MRPL50 – mitochondrial ribosomal protein L50, Equus caballus

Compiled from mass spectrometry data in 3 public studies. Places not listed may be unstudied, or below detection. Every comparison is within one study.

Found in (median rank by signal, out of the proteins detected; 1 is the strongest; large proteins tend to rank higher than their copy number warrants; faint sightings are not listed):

* left atrium | #1100 of 3100 (3 studies, 1000 to 2200)
* left ventricle | #1600 of 3600 (2 studies, 960 to 2100)
* right atrium | #1800 of 3900 (2 studies, 1000 to 2500)
* right ventricle | #2100 of 4600 (1 study)